Snapc2 (snRNA-activating protein complex subunit 2), Mus musculus [Q91XA5]

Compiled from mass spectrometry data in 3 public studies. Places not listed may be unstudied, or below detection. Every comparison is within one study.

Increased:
- primary B cells from mouse lymph nodes; activated vs naive: quantified only in Activated control (n=3)
- CD8+ T cells from wild-type mice; CD3/CD28 stimulation for 48 h vs not stimulated, Foxk1 knockout: 1.7x (n=4)

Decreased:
- mouse EPP2 pancreatic cancer cells with doxycycline-induced Cas9; Elp3 knockout vs control, both with 50 nM rapamycin: 1.8x (n=5)
- mouse EPP2 pancreatic cancer cells with doxycycline-induced Cas9; 50 nM rapamycin (40 h) vs DMSO in Ctu1 knockout cells: 1.6x (n=5)
- mouse EPP2 pancreatic cancer cells with doxycycline-induced Cas9; 50 nM rapamycin (40 h) vs DMSO in Elp3 knockout cells: 1.8x (n=5)